## Cel – Bile salt-activated lipase, Mus musculus [Q64285]

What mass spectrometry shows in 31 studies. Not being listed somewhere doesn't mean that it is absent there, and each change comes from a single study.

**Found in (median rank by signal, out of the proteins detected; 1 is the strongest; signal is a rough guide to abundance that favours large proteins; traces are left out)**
pancreas; #16 of 1800 (6 studies, 5 to 26)
intestinal juice; #130 of 360 (1 study)
feces (microbial community with Mus musculus); #180 of 680 (1 study)
jejunum; #690 of 5400 (3 studies, 430 to 2500)
pancreatic epithelial cells; #800 of 5400 (1 study)
intestine; #900 of 6000 (4 studies, 43 to 1700)
pancreatic islets; #890 of 5700 (6 studies, 200 to 4600)
stomach; #1100 of 8000 (2 studies, 330 to 2000)
spleen; #1500 of 6100 (5 studies, 1100 to 3400)
small intestine; #1900 of 3800 (2 studies, 350 to 3400)
brain; #5000 of 11000 (1 study)
kidney; #5000 of 11000 (1 study)

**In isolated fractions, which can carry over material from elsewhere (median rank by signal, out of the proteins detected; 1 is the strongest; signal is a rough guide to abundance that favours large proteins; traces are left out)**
pancreas, soluble fraction; #55 of 4000 (1 study)
pancreas, peptide fraction (molecular weight cut-off filtrate); #94 of 510 (1 study)
spleen, integral membranes; #230 of 2200 (1 study)
small intestine, extracellular vesicles; #230 of 900 (1 study)

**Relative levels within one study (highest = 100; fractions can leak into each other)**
liver 100, brain 20, kidney 19

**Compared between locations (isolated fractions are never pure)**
Mus musculus | liver vs brain | 5× higher (n=2)
Mus musculus nuclear extract | lung vs liver, ZT10 | quantified only in Liver ZT10 (n=3)